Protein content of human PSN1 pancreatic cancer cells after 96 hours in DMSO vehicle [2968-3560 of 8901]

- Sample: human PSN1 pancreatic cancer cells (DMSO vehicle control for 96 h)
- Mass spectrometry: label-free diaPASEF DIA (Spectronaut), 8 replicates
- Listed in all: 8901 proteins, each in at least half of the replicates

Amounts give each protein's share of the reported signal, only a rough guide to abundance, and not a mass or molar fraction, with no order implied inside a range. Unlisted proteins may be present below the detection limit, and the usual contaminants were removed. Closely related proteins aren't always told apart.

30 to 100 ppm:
gene_name	name
A0A8I5KWQ7	FERM domain-containing protein
AAGAB	Alpha- and gamma-adaptin-binding protein p34
AAK1	AP2 associated kinase 1
AARS2	Alanine--tRNA ligase, mitochondrial
ABI1	Abl interactor 1
ABR	Active breakpoint cluster region-related protein
ACAA1	3-ketoacyl-CoA thiolase, peroxisomal
ACOT8	Acyl-coenzyme A thioesterase 8
ACSS1	Acetyl-coenzyme A synthetase 2-like, mitochondrial
ACSS2	Acetyl-coenzyme A synthetase, cytoplasmic
ACTR10	Actin-related protein 10
ADO	2-aminoethanethiol dioxygenase
AGPAT2	1-acyl-sn-glycerol-3-phosphate acyltransferase beta
AIFM2	Ferroptosis suppressor protein 1
AJUBA	LIM domain-containing protein ajuba
AKAP1	A-kinase anchor protein 1, mitochondrial
AKT1	RAC-alpha serine/threonine-protein kinase
AKT1S1	Proline-rich AKT1 substrate 1
AMFR	E3 ubiquitin-protein ligase AMFR
ANAPC5	Anaphase-promoting complex subunit 5
ANKRD28	Serine/threonine-protein phosphatase 6 regulatory ankyrin repeat subunit A
ANKZF1	tRNA endonuclease ANKZF1
ANTXR2	Anthrax toxin receptor 2
AP3S1	AP-3 complex subunit sigma-1
APOL2	Apolipoprotein L2
ARAP1	Arf-GAP with Rho-GAP domain, ANK repeat and PH domain-containing protein 1
ARF5	ADP-ribosylation factor 5
ARHGAP5	Rho GTPase-activating protein 5
ARHGEF7	Rho guanine nucleotide exchange factor 7
ARIH2	E3 ubiquitin-protein ligase ARIH2
ARL2BP	ADP-ribosylation factor-like protein 2-binding protein
ARL6IP4	ADP-ribosylation factor-like protein 6-interacting protein 4
ARL8B	ADP-ribosylation factor-like protein 8B
ARMC6	Armadillo repeat-containing protein 6
ARMC9	LisH domain-containing protein ARMC9
ARMT1	Damage-control phosphatase ARMT1
ARSB	Arylsulfatase B
ASH2L	Set1/Ash2 histone methyltransferase complex subunit ASH2
ASPSCR1	Tether containing UBX domain for GLUT4
ATE1	Arginyl-tRNA--protein transferase 1
ATF1	Cyclic AMP-dependent transcription factor ATF-1
ATG3	Ubiquitin-like-conjugating enzyme ATG3
ATG5	Autophagy protein 5
ATG9A	Autophagy-related protein 9A
ATL3	Atlastin-3
ATP2C1	Calcium-transporting ATPase type 2C member 1
ATP5MJ	ATP synthase F(0) complex subunit j, mitochondrial
ATP5PF	ATP synthase peripheral stalk subunit F6, mitochondrial
ATP6V0A2	V-type proton ATPase 116 kDa subunit a 2
ATP9A	Probable phospholipid-transporting ATPase IIA
ATR	Serine/threonine-protein kinase ATR
ATRX	Transcriptional regulator ATRX
B4DLN1	cDNA FLJ60124, highly similar to Mitochondrial dicarboxylate carrier
BAIAP2L1	BAR/IMD domain-containing adapter protein 2-like 1
BAZ1B	Tyrosine-protein kinase BAZ1B
BAZ2A	Bromodomain adjacent to zinc finger domain protein 2A
BCAR1	Breast cancer anti-estrogen resistance protein 1
BCAS2	Pre-mRNA-splicing factor SPF27
BCL2L13	Bcl-2-like protein 13
BIN3	Bridging integrator 3
BNIP1	Vesicle transport protein SEC20
BOD1L1	Biorientation of chromosomes in cell division protein 1-like 1
BRCC3	Lys-63-specific deubiquitinase BRCC36
BRD3	Bromodomain-containing protein 3
BST2	Bone marrow stromal antigen 2
BTF3L4	Transcription factor BTF3 homolog 4
C11orf68	UPF0696 protein C11orf68
C12orf57	Protein C10
C9orf78	Splicing factor C9orf78
CAPN7	Calpain-7
CARHSP1	Calcium-regulated heat-stable protein 1
CASP7	Caspase-7
CBFB	Core-binding factor subunit beta
CBR3	Carbonyl reductase [NADPH] 3
CCDC137	Coiled-coil domain-containing protein 137
CCDC14	Coiled-coil domain-containing protein 14
CCDC6	Coiled-coil domain-containing protein 6
CCDC93	Coiled-coil domain-containing protein 93
CCNC	Cyclin C
CCZ1B/CCZ1	Vacuolar fusion protein CCZ1 homolog B
CD47	Leukocyte surface antigen CD47
CDK5	Cyclin-dependent kinase 5
CDKN2AIPNL	CDKN2AIP N-terminal-like protein
CFAP20	Cilia- and flagella-associated protein 20
CFAP298	Cilia- and flagella-associated protein 298
CFDP1	Craniofacial development protein 1
CGAS	Cyclic GMP-AMP synthase
CHAC2	Glutathione-specific gamma-glutamylcyclotransferase 2
CHERP	Calcium homeostasis endoplasmic reticulum protein
CHMP1B	Charged multivesicular body protein 1b
CHMP2A	Charged multivesicular body protein 2a
CHMP3	Charged multivesicular body protein 3
CLASP1	CLIP-associating protein 1
CLIP2	CAP-Gly domain-containing linker protein 2
CLPTM1	Putative lipid scramblase CLPTM1
CLTB	Clathrin light chain B
CNOT10	CCR4-NOT transcription complex subunit 10
CNOT3	CCR4-NOT transcription complex subunit 3
COBL	Protein cordon-bleu
COG2	Conserved oligomeric Golgi complex subunit 2
COG3	Conserved oligomeric Golgi complex subunit 3
COG4	Conserved oligomeric Golgi complex subunit 4
COMMD3	COMM domain-containing protein 3
COQ6	Ubiquinone biosynthesis monooxygenase COQ6, mitochondrial
CPPED1	Serine/threonine-protein phosphatase CPPED1
CPS1	Carbamoyl-phosphate synthase [ammonia], mitochondrial
CRIP1	Cysteine-rich protein 1
CRLF3	Cytokine receptor-like factor 3
CSNK1D	Casein kinase I isoform delta
CTSB	Cathepsin B
CTSC	Dipeptidyl peptidase 1
CUSTOS	Protein CUSTOS
CWC27	Spliceosome-associated protein CWC27 homolog
CYB561A3	Lysosomal membrane ascorbate-dependent ferrireductase CYB561A3
CYBA	Cytochrome b-245 light chain
CYP20A1	Cytochrome P450 20A1
DBR1	Lariat debranching enzyme
DBT	Lipoamide acyltransferase component of branched-chain alpha-keto acid dehydrogenase complex, mitochondrial
DCAF1	DDB1- and CUL4-associated factor 1
DCTN4	Dynactin subunit 4
DFFA	DNA fragmentation factor subunit alpha
DGKE	Diacylglycerol kinase epsilon
DHRS1	Dehydrogenase/reductase SDR family member 1
DHRS3	Short-chain dehydrogenase/reductase 3
DHRS4	Dehydrogenase/reductase SDR family member 4
DHX33	ATP-dependent RNA helicase DHX33
DHX38	Pre-mRNA-splicing factor ATP-dependent RNA helicase PRP16
DIAPH2	Protein diaphanous homolog 2
DIS3L2	DIS3-like exonuclease 2
DLG3	Disks large homolog 3
DNAJB6	DnaJ homolog subfamily B member 6
DPH2	2-(3-amino-3-carboxypropyl)histidine synthase subunit 2
DPP7	Dipeptidyl peptidase 2
DUS3L	tRNA-dihydrouridine(47) synthase [NAD(P)(+)]-like
DYNLT1	Dynein light chain Tctex-type 1
E9PSI1	Transmembrane 9 superfamily member
ECE1	Endothelin-converting enzyme 1
ECI2	Enoyl-CoA delta isomerase 2
ECSIT	Evolutionarily conserved signaling intermediate in Toll pathway, mitochondrial
EDC3	Enhancer of mRNA-decapping protein 3
EEF2K	Eukaryotic elongation factor 2 kinase
EHBP1L1	EH domain-binding protein 1-like protein 1
EIF2AK4	eIF-2-alpha kinase GCN2
EIF2B2	Translation initiation factor eIF2B subunit beta
EIF4EBP1	Eukaryotic translation initiation factor 4E-binding protein 1
ELOA	Elongin-A
EMC7	Endoplasmic reticulum membrane protein complex subunit 7
EML3	Echinoderm microtubule-associated protein-like 3
ENTPD5	Nucleoside diphosphate phosphatase ENTPD5
ERAL1	GTPase Era, mitochondrial
ERBIN	Erbin
ERCC4	DNA repair endonuclease XPF
EXOC1	Exocyst complex component 1
F11R	Junctional adhesion molecule A
FAM83H	Protein FAM83H
FAM91A1	Protein FAM91A1
FAR1	Fatty acyl-CoA reductase 1
FBXL18	F-box/LRR-repeat protein 18
FBXO22	F-box only protein 22
FDX1	Adrenodoxin, mitochondrial
FHL3	Four and a half LIM domains protein 3
FKBP15	FK506-binding protein 15
FKBP2	Peptidyl-prolyl cis-trans isomerase FKBP2
FLAD1	FAD synthase
FMNL1	Formin-like protein 1
FMNL3	Formin-like protein 3
FOXRED1	FAD-dependent oxidoreductase domain-containing protein 1
FRYL	FRY like transcription coactivator
FTO	Alpha-ketoglutarate-dependent dioxygenase FTO
FYTTD1	UAP56-interacting factor
GABPA	GA-binding protein alpha chain
GALC	Galactocerebrosidase
GCLC	Glutamate--cysteine ligase catalytic subunit
GIPC1	PDZ domain-containing protein GIPC1
GIT1	ARF GTPase-activating protein GIT1
GJA1	Gap junction alpha-1 protein
GLE1	mRNA export factor GLE1
GLT8D1	Glycosyltransferase 8 domain-containing protein 1
GNPAT	Dihydroxyacetone phosphate acyltransferase
GOLGA4	Golgin subfamily A member 4
GOLGA5	Golgin subfamily A member 5
GOLGA7	Golgin subfamily A member 7
GOSR1	Golgi SNAP receptor complex member 1
GPAA1	GPI-anchor transamidase component GPAA1
GPKOW	G-patch domain and KOW motifs-containing protein
GPX4	Phospholipid hydroperoxide glutathione peroxidase GPX4
GRIPAP1	GRIP1-associated protein 1
GSK3B	Glycogen synthase kinase-3 beta
GSTK1	Glutathione S-transferase kappa 1
GTF2E2	Transcription initiation factor IIE subunit beta
GTPBP10	GTP-binding protein 10
GTPBP6	Putative GTP-binding protein 6
GUF1	Translation factor GUF1, mitochondrial
GUK1	Guanylate kinase
GULP1	GULP PTB domain containing engulfment adaptor 1
HAGH	Hydroxyacylglutathione hydrolase, mitochondrial
HBS1L	HBS1-like protein
HDGFL2	Hepatoma-derived growth factor-related protein 2
HEATR6	HEAT repeat-containing protein 6
HERC1	Probable E3 ubiquitin-protein ligase HERC1
HGH1	Protein HGH1 homolog
HOOK3	Protein Hook homolog 3
HPF1	Histone PARylation factor 1
HSP90AA5P	Putative heat shock protein HSP 90-alpha A5
HSPA13	Heat shock 70 kDa protein 13
HTATSF1	17S U2 SnRNP complex component HTATSF1
HTT	Huntingtin
IFRD2	Interferon-related developmental regulator 2
ILK	Scaffold protein ILK
INTS2	Integrator complex subunit 2
INTS4	Integrator complex subunit 4
INTS6	Integrator complex subunit 6
INTS9	Integrator complex subunit 9
IRAK1	Interleukin-1 receptor-associated kinase 1
IRF2BP2	Interferon regulatory factor 2-binding protein 2
IRGQ	Immunity-related GTPase family Q protein
ISG20L2	Interferon-stimulated 20 kDa exonuclease-like 2
ISOC2	Isochorismatase domain-containing protein 2
ITGA5	Integrin alpha-5
ITGB5	Integrin beta-5
ITPK1	Inositol-tetrakisphosphate 1-kinase
ITPR1	Inositol 1,4,5-trisphosphate-gated calcium channel ITPR1
ITSN2	Intersectin-2
JUP	Junction plakoglobin
KDELR2	ER lumen protein-retaining receptor 2
KDM2A	Lysine-specific demethylase 2A
KDM3B	Lysine-specific demethylase 3B
KEAP1	Kelch-like ECH-associated protein 1
KGD4	Alpha-ketoglutarate dehydrogenase component 4
KIAA1143	Uncharacterized protein KIAA1143
KIF16B	Kinesin-like protein KIF16B
KIF1B	Kinesin-like protein KIF1B
KIF2C	Kinesin-like protein KIF2C
KIF3C	Kinesin-like protein KIF3C
KLC2	Kinesin light chain 2
KNOP1	Lysine-rich nucleolar protein 1
KRI1	Protein KRI1 homolog
KSR1	non-specific serine/threonine protein kinase
KTI12	Protein KTI12 homolog
LAMTOR3	Ragulator complex protein LAMTOR3
LARP6	La-related protein 6
LCMT1	Leucine carboxyl methyltransferase 1
LENG8	Leukocyte receptor cluster member 8
LMO7	LIM domain only protein 7
LRRC8E	Volume-regulated anion channel subunit LRRC8E
LSM1	U6 snRNA-associated Sm-like protein LSm1
LSM14A	Protein LSM14 homolog A
LZTFL1	Leucine zipper transcription factor-like protein 1
MACROD1	ADP-ribose glycohydrolase MACROD1
MAD1L1	Mitotic spindle assembly checkpoint protein MAD1
MAD2L1	Mitotic spindle assembly checkpoint protein MAD2A
MAGI1	Membrane-associated guanylate kinase, WW and PDZ domain-containing protein 1
MAL2	Protein MAL2
MAN2C1	Alpha-mannosidase 2C1
MAP2K4	Dual specificity mitogen-activated protein kinase kinase 4
MAPK9	Mitogen-activated protein kinase 9
MARCHF5	E3 ubiquitin-protein ligase MARCHF5
MAX	Protein max
MCAT	Malonyl-CoA-acyl carrier protein transacylase, mitochondrial
ME3	NADP-dependent malic enzyme, mitochondrial
MECP2	Methyl-CpG-binding protein 2
MED1	Mediator of RNA polymerase II transcription subunit 1
MED12	Mediator of RNA polymerase II transcription subunit 12
MED14	Mediator of RNA polymerase II transcription subunit 14
MED17	Mediator of RNA polymerase II transcription subunit 17
MED23	Mediator of RNA polymerase II transcription subunit 23
MEPCE	7SK snRNA methylphosphate capping enzyme
METAP2	Methionine aminopeptidase 2
METTL16	RNA N(6)-adenosine-methyltransferase METTL16
METTL2A	tRNA N(3)-cytidine methyltransferase METTL2A
MFAP3	Microfibril-associated glycoprotein 3
MFSD1	Lysosomal dipeptide transporter MFSD1
MISP	Mitotic interactor and substrate of PLK1
MKRN2	E3 ubiquitin-protein ligase makorin-2
MMGT1	ER membrane protein complex subunit 5
MMTAG2	Multiple myeloma tumor-associated protein 2
MMUT	Methylmalonyl-CoA mutase, mitochondrial
MOCOS	Molybdenum cofactor sulfurase
MPC2	Mitochondrial pyruvate carrier 2
MRM1	rRNA methyltransferase 1, mitochondrial
MRM3	rRNA methyltransferase 3, mitochondrial
MRPL17	Large ribosomal subunit protein bL17m
MRPL3	Large ribosomal subunit protein uL3m
MRPL35	Large ribosomal subunit protein bL35m
MRPL57	Large ribosomal subunit protein mL63
MRPS10	Small ribosomal subunit protein uS10m
MRPS16	Small ribosomal subunit protein bS16m
MRPS18A	Large ribosomal subunit protein mL66
MRPS24	Small ribosomal subunit protein uS3m
MRPS30	Large ribosomal subunit protein mL65
MRPS35	Small ribosomal subunit protein mS35
MSH3	DNA mismatch repair protein Msh3
MSTO1	Protein misato homolog 1
MT-ND5	NADH-ubiquinone oxidoreductase chain 5
MTCH1	Mitochondrial carrier homolog 1
MTCL1	Microtubule cross-linking factor 1
MTFP1	Mitochondrial fission process protein 1
MTPAP	Poly(A) RNA polymerase, mitochondrial
MVD	Diphosphomevalonate decarboxylase
MYD88	Myeloid differentiation primary response protein MyD88
MYO9B	Unconventional myosin-IXb
NAA35	N-alpha-acetyltransferase 35, NatC auxiliary subunit
NAPG	Gamma-soluble NSF attachment protein
NBEA	Neurobeachin
NCOR2	Nuclear receptor corepressor 2
NDUFAB1	Acyl carrier protein, mitochondrial
NDUFAF4	NADH dehydrogenase [ubiquinone] 1 alpha subcomplex assembly factor 4
NDUFB1	NADH dehydrogenase [ubiquinone] 1 beta subcomplex subunit 1
NDUFS6	NADH dehydrogenase [ubiquinone] iron-sulfur protein 6, mitochondrial
NEDD4L	E3 ubiquitin-protein ligase NEDD4-like
NFXL1	NF-X1-type zinc finger protein NFXL1
NHS	Actin remodeling regulator NHS
NIT1	Deaminated glutathione amidase
NMI	N-myc-interactor
NNMT	Nicotinamide N-methyltransferase
NOP10	H/ACA ribonucleoprotein complex subunit 3
NOP53	Ribosome biogenesis protein NOP53
NPC1	NPC intracellular cholesterol transporter 1
NPTN	Neuroplastin
NRBP1	Nuclear receptor-binding protein
NSMCE1	Non-structural maintenance of chromosomes element 1 homolog
NSMCE3	Non-structural maintenance of chromosomes element 3 homolog
NSMCE4A	Non-structural maintenance of chromosomes element 4 homolog A
NSRP1	Nuclear speckle splicing regulatory protein 1
NTHL1	Endonuclease III-like protein 1
NTPCR	Cancer-related nucleoside-triphosphatase
NUBP1	Cytosolic Fe-S cluster assembly factor NUBP1
NUBP2	Cytosolic Fe-S cluster assembly factor NUBP2
NUCB2	Nucleobindin-2
NUDT16L1	Tudor-interacting repair regulator protein
NUP58	Nucleoporin p58/p45
NUP62	Nuclear pore glycoprotein p62
OBSL1	Obscurin-like protein 1
OCRL	Inositol polyphosphate 5-phosphatase OCRL
ORC2	Origin recognition complex subunit 2
OSBPL3	Oxysterol-binding protein-related protein 3
OSBPL5	Oxysterol-binding protein-related protein 5
PAAT	ATPase PAAT
PACS2	Phosphofurin acidic cluster sorting protein 2
PAPSS1	Bifunctional 3'-phosphoadenosine 5'-phosphosulfate synthase 1
PARL	Presenilin-associated rhomboid-like protein, mitochondrial
PCBD1	Pterin-4-alpha-carbinolamine dehydratase
PCCA	Propionyl-CoA carboxylase alpha chain, mitochondrial
PCYT2	Ethanolamine-phosphate cytidylyltransferase
PDE4DIP	Myomegalin
PDLIM4	PDZ and LIM domain protein 4
PEG10	Retrotransposon-derived protein PEG10
PGM3	Phosphoacetylglucosamine mutase
PHKA1	Phosphorylase b kinase regulatory subunit alpha, skeletal muscle isoform
PIAS4	E3 SUMO-protein ligase PIAS4
PIGK	GPI-anchor transamidase
PIGU	GPI-anchor transamidase component PIGU
PIK3C2A	Phosphatidylinositol 4-phosphate 3-kinase C2 domain-containing subunit alpha
PIK3C3	Phosphatidylinositol 3-kinase catalytic subunit type 3
PIN1	Peptidyl-prolyl cis-trans isomerase NIMA-interacting 1
PIP4K2A	Phosphatidylinositol 5-phosphate 4-kinase type-2 alpha
PITPNA	Phosphatidylinositol transfer protein alpha isoform
PKN1	Serine/threonine-protein kinase N1
PLCG1	1-phosphatidylinositol 4,5-bisphosphate phosphodiesterase gamma-1
PLEKHA5	Pleckstrin homology domain-containing family A member 5
PLIN2	Perilipin-2
PLSCR1	Phospholipid scramblase 1
PM20D2	Xaa-Arg dipeptidase
PNPO	Pyridoxine-5'-phosphate oxidase
POFUT1	GDP-fucose protein O-fucosyltransferase 1
POLG	DNA polymerase subunit gamma-1
POLR3B	DNA-directed RNA polymerase III subunit RPC2
POLR3C	DNA-directed RNA polymerase III subunit RPC3
POLR3F	DNA-directed RNA polymerase III subunit RPC6
POP7	Ribonuclease P protein subunit p20
PPIC	Peptidyl-prolyl cis-trans isomerase C
PPIE	Peptidyl-prolyl cis-trans isomerase E
PPIP5K2	Inositol hexakisphosphate and diphosphoinositol-pentakisphosphate kinase
PPM1A	Protein phosphatase 1A
PPM1B	Protein phosphatase 1B
PPM1F	Protein phosphatase 1F
PPP1R2	Protein phosphatase inhibitor 2
PPP1R8	Nuclear inhibitor of protein phosphatase 1
PPP1R9B	Neurabin-2
PPP2R5C	Serine/threonine-protein phosphatase 2A 56 kDa regulatory subunit gamma isoform
PPP2R5D	Serine/threonine-protein phosphatase 2A 56 kDa regulatory subunit delta isoform
PPP2R5E	Serine/threonine-protein phosphatase 2A 56 kDa regulatory subunit epsilon isoform
PPP4C	Serine/threonine-protein phosphatase 4 catalytic subunit
PPP4R2	Serine/threonine-protein phosphatase 4 regulatory subunit 2
PRAF2	PRA1 family protein 2
PRKCD	Protein kinase C delta type
PRKCI	Protein kinase C iota type
PRMT3	Protein arginine N-methyltransferase 3
PRORP	Mitochondrial ribonuclease P catalytic subunit
PRPF38A	Pre-mRNA-splicing factor 38A
PSMD10	26S proteasome non-ATPase regulatory subunit 10
PTPMT1	Phosphatidylglycerophosphatase and protein-tyrosine phosphatase 1
PTPN14	Tyrosine-protein phosphatase non-receptor type 14
PTPN2	Tyrosine-protein phosphatase non-receptor type 2
PTPN9	Tyrosine-protein phosphatase non-receptor type 9
PTPRJ	Receptor-type tyrosine-protein phosphatase eta
PUS7L	Pseudouridylate synthase PUS7L
PWWP2B	PWWP domain-containing protein 2B
PXN	Paxillin
PYCR3	Pyrroline-5-carboxylate reductase 3
QKI	KH domain-containing RNA-binding protein QKI
RAB12	RAB12, member RAS oncogene family
RAB1B	Ras-related protein Rab-1B
RAB22A	Ras-related protein Rab-22A
RAB34	Ras-related protein Rab-34
RAB38	Ras-related protein Rab-38
RAB3D	Ras-related protein Rab-3D
RAB8B	Ras-related protein Rab-8B
RABGGTB	Geranylgeranyl transferase type-2 subunit beta
RALB	Ras-related protein Ral-B
RAP1GAP2	Rap1 GTPase-activating protein 2
RAP2B	Ras-related protein Rap-2b
RARS2	Probable arginine--tRNA ligase, mitochondrial
RB1	Retinoblastoma-associated protein
RBBP9	Serine hydrolase RBBP9
RBPJ	Recombining binding protein suppressor of hairless
RCOR1	REST corepressor 1
RDH10	Retinol dehydrogenase 10
RECQL5	ATP-dependent DNA helicase Q5
RFC1	Replication factor C subunit 1
RICTOR	Rapamycin-insensitive companion of mTOR
RIOX1	Ribosomal oxygenase 1
RMDN1	Regulator of microtubule dynamics protein 1
RNASEH2A	Ribonuclease H2 subunit A
RNASEH2B	Ribonuclease H2 subunit B
RNF114	E3 ubiquitin-protein ligase RNF114
RNF123	E3 ubiquitin-protein ligase RNF123
RNF20	E3 ubiquitin-protein ligase BRE1A
RNF213	Ring finger protein 213
RNF40	E3 ubiquitin-protein ligase BRE1B
RNGTT	mRNA-capping enzyme
RNPS1	RNA-binding protein with serine-rich domain 1
ROCK1	Rho-associated protein kinase 1
RPA2	Replication protein A 32 kDa subunit
RPAP1	RNA polymerase II-associated protein 1
RPP14	Ribonuclease P protein subunit p14
RPP40	Ribonuclease P protein subunit p40
RPRD1A	Regulation of nuclear pre-mRNA domain-containing protein 1A
RPRD2	Regulation of nuclear pre-mRNA domain-containing protein 2
RPS19BP1	Active regulator of SIRT1
RPS6KB1	Ribosomal protein S6 kinase beta-1
RRAGB	Ras-related GTP-binding protein B
RSBN1	Round spermatid basic protein 1
RTKN	Rhotekin
SCARB1	Scavenger receptor class B member 1
SCO1	Protein SCO1 homolog, mitochondrial
SCYL2	SCY1-like protein 2
SDCBP	Syntenin-1
SDHC	Succinate dehydrogenase cytochrome b560 subunit, mitochondrial
SEPTIN6	Septin-6
SETD7	Histone-lysine N-methyltransferase SETD7
SF3B5	Splicing factor 3B subunit 5
SHMT1	Serine hydroxymethyltransferase, cytosolic
SHTN1	Shootin-1
SIPA1	Signal-induced proliferation-associated protein 1
SIRT3	NAD-dependent protein deacetylase sirtuin-3, mitochondrial
SIRT5	NAD-dependent protein deacylase sirtuin-5, mitochondrial
SLC25A20	Mitochondrial carnitine/acylcarnitine carrier protein
SLC31A1	High affinity copper uptake protein 1
SLC38A5	Sodium-coupled neutral amino acid transporter 5
SLC44A1	Choline transporter-like protein 1
SLC5A6	Sodium-dependent multivitamin transporter
SLC6A9	Sodium- and chloride-dependent glycine transporter 1
SLU7	Pre-mRNA-splicing factor SLU7
SMAD2	Mothers against decapentaplegic homolog 2
SMARCC1	SWI/SNF complex subunit SMARCC1
SMG1	Serine/threonine-protein kinase SMG1
SMN1	Survival motor neuron protein
SMYD5	Protein-lysine N-trimethyltransferase SMYD5
SNAPIN	SNARE-associated protein Snapin
SNRPC	U1 small nuclear ribonucleoprotein C
SNX4	Sorting nexin-4
SPART	Spartin
SPCS3	Signal peptidase complex subunit 3
SPECC1L	Cytospin-A
SPINT2	Kunitz-type protease inhibitor 2
SPNS1	Protein spinster homolog 1
SPPL2A	Signal peptide peptidase-like 2A
SPRYD4	SPRY domain-containing protein 4
SRA1	Steroid receptor RNA activator 1
SRCAP	Helicase SRCAP
SRGAP2	SLIT-ROBO Rho GTPase-activating protein 2
SRPK1	SRSF protein kinase 1
SRPK2	SRSF protein kinase 2
SSBP4	Single-stranded DNA-binding protein 4
STAM2	Signal transducing adapter molecule 2
STAMBP	STAM-binding protein
STARD3NL	STARD3 N-terminal-like protein
STAT5B	Signal transducer and activator of transcription 5B
STRN4	Striatin-4
STX10	Syntaxin-10
STX12	Syntaxin-12
STX18	Syntaxin-18
STX4	Syntaxin-4
STXBP1	Syntaxin-binding protein 1
SURF1	Surfeit locus protein 1
SURF6	Surfeit locus protein 6
SYNGR2	Synaptogyrin-2
TACC2	Transforming acidic coiled-coil-containing protein 2
TAF12	Transcription initiation factor TFIID subunit 12
TAF5L	TAF5-like RNA polymerase II p300/CBP-associated factor-associated factor 65 kDa subunit 5L
TAF9	Transcription initiation factor TFIID subunit 9
TAOK3	Serine/threonine-protein kinase TAO3
TBC1D10B	TBC1 domain family member 10B
TBC1D24	TBC1 domain family member 24
TBC1D9B	TBC1 domain family member 9B
TBK1	Serine/threonine-protein kinase TBK1
TCIRG1	V-type proton ATPase 116 kDa subunit a 3
TFIP11	Tuftelin-interacting protein 11
THOC7	THO complex subunit 7
THTPA	Thiamine-triphosphatase
TIGAR	Fructose-2,6-bisphosphatase TIGAR
TIMM22	Mitochondrial import inner membrane translocase subunit Tim22
TLK2	Serine/threonine-protein kinase tousled-like 2
TMED1	Transmembrane emp24 domain-containing protein 1
TMEM115	Transmembrane protein 115
TMEM41B	Transmembrane protein 41B
TMEM70	Transmembrane protein 70, mitochondrial
TMTC3	Protein O-mannosyl-transferase TMTC3
TNFRSF10B	Tumor necrosis factor receptor superfamily member 10B
TNIK	TRAF2 and NCK-interacting protein kinase
TNS3	Tensin-3
TOE1	Target of EGR1 protein 1
TOLLIP	Toll-interacting protein
TP53RK	EKC/KEOPS complex subunit TP53RK
TRABD	TraB domain-containing protein
TRAF2	TNF receptor-associated factor 2
TRAPPC3	Trafficking protein particle complex subunit 3
TRAPPC4	Trafficking protein particle complex subunit 4
TRIM21	E3 ubiquitin-protein ligase TRIM21
TRIM33	E3 ubiquitin-protein ligase TRIM33
TRIM56	E3 ubiquitin-protein ligase TRIM56
TRIM65	E3 ubiquitin-protein ligase TRIM65
TRIO	Triple functional domain protein
TRRAP	Transformation/transcription domain associated protein
TSEN15	tRNA splicing endonuclease subunit 15
TSNAX	Translin-associated protein X
TSSC4	U5 small nuclear ribonucleoprotein TSSC4
TUBGCP3	Gamma-tubulin complex component 3
UAP1L1	UDP-N-acetylhexosamine pyrophosphorylase-like protein 1
UBASH3B	Ubiquitin-associated and SH3 domain-containing protein B
UBE2D4	Ubiquitin-conjugating enzyme E2 D4
UBE2G2	Ubiquitin-conjugating enzyme E2 G2
UBE2J2	Ubiquitin-conjugating enzyme E2 J2
UBE2Z	Ubiquitin-conjugating enzyme E2 Z
UBE3C	Ubiquitin-protein ligase E3C
UBLCP1	Ubiquitin-like domain-containing CTD phosphatase 1
UBR1	E3 ubiquitin-protein ligase UBR1
UFC1	Ubiquitin-fold modifier-conjugating enzyme 1
UFD1	Ubiquitin recognition factor in ER-associated degradation protein 1
UNG	Uracil-DNA glycosylase
UPF2	Regulator of nonsense transcripts 2
UQCC5	Ubiquinol-cytochrome c reductase complex assembly factor 5
URI1	Unconventional prefoldin RPB5 interactor 1
URM1	Ubiquitin-related modifier 1
USP47	Ubiquitin carboxyl-terminal hydrolase 47
UTP23	rRNA-processing protein UTP23 homolog
VAMP5	Vesicle-associated membrane protein 5
VAMP7	Vesicle-associated membrane protein 7
VAV2	Guanine nucleotide exchange factor VAV2
VIRMA	Protein virilizer homolog
VKORC1L1	vitamin-K-epoxide reductase (warfarin-sensitive)
VMP1	Vacuole membrane protein 1
VPS11	Vacuolar protein sorting-associated protein 11 homolog
VPS13A	Intermembrane lipid transfer protein VPS13A
VPS13B	Intermembrane lipid transfer protein VPS13B
VPS18	Vacuolar protein sorting-associated protein 18 homolog
VPS26B	Vacuolar protein sorting-associated protein 26B
VPS28	Vacuolar protein sorting-associated protein 28 homolog
VPS33A	Vacuolar protein sorting-associated protein 33A
VPS33B	Vacuolar protein sorting-associated protein 33B
VPS35L	VPS35 endosomal protein-sorting factor-like
VPS4A	Vacuolar protein sorting-associated protein 4A
VTA1	Vacuolar protein sorting-associated protein VTA1 homolog
WASH2P	WAS protein family homolog 2
WDCP	WD repeat and coiled-coil-containing protein
WDR33	pre-mRNA 3' end processing protein WDR33
WDR48	WD repeat-containing protein 48
WDR70	WD repeat-containing protein 70
XRCC1	DNA repair protein XRCC1
XRN1	5'-3' exoribonuclease 1
YIPF6	Protein YIPF6
YTHDC1	YTH domain-containing protein 1
YTHDF1	YTH domain-containing family protein 1
YTHDF2	YTH domain-containing family protein 2
ZBED1	E3 SUMO-protein ligase ZBED1
ZC3H4	Zinc finger CCCH domain-containing protein 4
ZC3HC1	Zinc finger C3HC-type protein 1
ZFP91	E3 ubiquitin-protein ligase ZFP91
ZMYND8	MYND-type zinc finger-containing chromatin reader ZMYND8
ZNF512B	Zinc finger protein 512B
ZNHIT6	Box C/D snoRNA protein 1
ZRANB2	Zinc finger Ran-binding domain-containing protein 2